== fabp3, Fatty acid-binding protein, heart, Salmo salar [Q6R758] ==

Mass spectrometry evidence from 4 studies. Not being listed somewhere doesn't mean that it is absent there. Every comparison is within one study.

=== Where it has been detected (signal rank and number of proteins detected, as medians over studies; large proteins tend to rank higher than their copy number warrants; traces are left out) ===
telencephalon | rank 76 of 9700 (1 study)
medulla oblongata | rank 75 of 9100 (1 study)
optic tectum | rank 100 of 9400 (1 study)
cerebellum | rank 120 of 9300 (1 study)
foodcrust | rank 30 of 190 (1 study)
pituitary gland | rank 360 of 9400 (1 study)
skin mucus | rank 220 of 860 (1 study)
blood serum | rank 290 of 440 (1 study)